Danio rerio atl3, Atlastin 3 [A2CEM4]

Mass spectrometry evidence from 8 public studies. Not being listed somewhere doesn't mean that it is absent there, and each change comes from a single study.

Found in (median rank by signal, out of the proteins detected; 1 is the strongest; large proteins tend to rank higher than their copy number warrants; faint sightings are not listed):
  PAC2 cells  rank 290 of 6400 (1 study)
  sperm  rank 360 of 4700 (1 study)
  embryo  rank 530 of 3800 (1 study)
  testis  rank 400 of 1100 (1 study)
  liver  rank 1500 of 5200 (1 study)
  gastrointestinal tract  rank 1000 of 1700 (1 study)
  atrium  rank 1900 of 5300 (1 study)
  larval trunk  rank 2100 of 5700 (1 study)
  ventricle  rank 2100 of 5000 (1 study)